## Zymomonas mobilis Glutaredoxin, GrxB family (ZMO0070)

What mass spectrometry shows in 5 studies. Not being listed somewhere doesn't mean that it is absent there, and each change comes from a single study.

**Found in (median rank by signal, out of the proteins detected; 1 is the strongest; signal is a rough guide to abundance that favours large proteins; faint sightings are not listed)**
  cultured cells  no. 810 of 1500 (5 studies, 730 to 970)

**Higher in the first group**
  cellobiose-adapted growth vs glucose growth, in cell pellets of Zymomonas mobilis ZM4 expressing Caulobacter crescentus glycosyl hydrolase GH3: 2-fold (n=3)
  6 h vs first sample during ammonium-limited shift to N2 fixation, in anaerobic minimal-medium cultures of Zymomonas mobilis ZM4 grown on glucose: 1.6-fold (n=3)
  25% hydrolysate vs minimal medium, in Zymomonas mobilis ZM4 cultures grown anaerobically: 2-fold (n=3)
  50% hydrolysate vs minimal medium, in Zymomonas mobilis ZM4 cultures grown anaerobically: 2-fold (n=3)
  100% hydrolysate vs minimal medium, in Zymomonas mobilis ZM4 cultures grown anaerobically: 2.1-fold (n=3)
  0.6 M ethanol vs untreated minimal medium, in Zymomonas mobilis ZM4 cultures grown anaerobically: 1.7-fold (n=3); this study has 3 more such comparisons